**Oryza sativa Os04g0515300 – OSJNBb0070J16.13 protein [Q7X752]**

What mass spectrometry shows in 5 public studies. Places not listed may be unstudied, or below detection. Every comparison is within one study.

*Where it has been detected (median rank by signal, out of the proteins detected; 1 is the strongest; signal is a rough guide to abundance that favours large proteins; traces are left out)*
  seed; rank 130 of 6000 (1 study)
  leaf; rank 410 of 7800 (3 studies, 92 to 1600)
  shoot; rank 330 of 4300 (1 study)
  shoot (Oryza sativa with Rhizoctonia solani); rank 380 of 4300 (1 study)
  seedling; rank 490 of 4200 (1 study)

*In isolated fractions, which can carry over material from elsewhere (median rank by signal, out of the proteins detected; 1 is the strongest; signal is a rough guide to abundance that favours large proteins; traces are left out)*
  shoot, extracellular vesicles; rank 140 of 3900 (1 study)
  shoot, extracellular vesicles (Oryza sativa with Rhizoctonia solani); rank 160 of 3300 (1 study)